# SRP-54C – Signal recognition particle subunit SRP54 3 in Arabidopsis thaliana [P49967]

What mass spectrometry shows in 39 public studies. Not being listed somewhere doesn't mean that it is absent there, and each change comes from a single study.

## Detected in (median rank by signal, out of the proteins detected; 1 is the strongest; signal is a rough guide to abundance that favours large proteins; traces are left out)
• seed; rank 1500 of 7800 (1 study)
• cell suspension culture; rank 1400 of 4800 (1 study)
• root; rank 1800 of 6200 (4 studies, 1400 to 2400)
• leaf; rank 1400 of 3800 (2 studies, 690 to 2100)
• mature pollen; rank 1600 of 3700 (1 study)
• shoot; rank 1900 of 4100 (4 studies, 1400 to 2600)
• cultured cells; rank 2000 of 4700 (2 studies, 1800 to 2200)
• embryo; rank 1300 of 1900 (1 study)
• leaf epidermis; rank 1900 of 3700 (1 study)
• seedling; rank 2200 of 4800 (12 studies, middle half 1600 to 2300)
• leaf epidermis (Arabidopsis thaliana with Fusarium graminearum); rank 1900 of 3600 (1 study)
• whole plant; rank 2300 of 4600 (5 studies, 960 to 3400)
• rosette; rank 2400 of 4600 (2 studies, 2300 to 2500)

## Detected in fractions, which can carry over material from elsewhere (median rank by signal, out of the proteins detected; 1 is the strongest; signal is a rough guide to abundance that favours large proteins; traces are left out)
• inflorescence, nuclei-enriched extract; rank 530 of 3200 (1 study)
• shoot, thylakoids; rank 670 of 2600 (1 study)
• chloroplasts; rank 960 of 3700 (1 study)
• cell suspension culture, soluble fraction; rank 1400 of 6000 (1 study)

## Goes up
• Cvi-0 vs Col-0, imbibed seeds, polysomal fraction [seeds of Arabidopsis thaliana accession Cvi-0 vs seeds of Arabidopsis thaliana accession Col-0]: 2.7× (n=3)

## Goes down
• carbon starvation vs control with carbon [Arabidopsis thaliana Col-0 plants]: 2.7× (n=4)
• carbon starvation vs control with carbon, in atg8 nine-gene mutant [Arabidopsis thaliana plants]: 2.5× (n=4)

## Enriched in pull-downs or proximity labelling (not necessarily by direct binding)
• AP-3β-GFP pull-down vs GFP alone [anti-GFP pull-downs from 7-day-old Arabidopsis thaliana seedlings expressing AP-3β-GFP vs anti-GFP pull-downs from 7-day-old Arabidopsis thaliana seedlings expressing GFP]: quantified only in AP-3β-GFP (n=2)
• AHA-labelled click enrichment vs no-AHA control [click-enriched newly synthesized proteins from Arabidopsis thaliana seedlings]: 2.1× (n=4)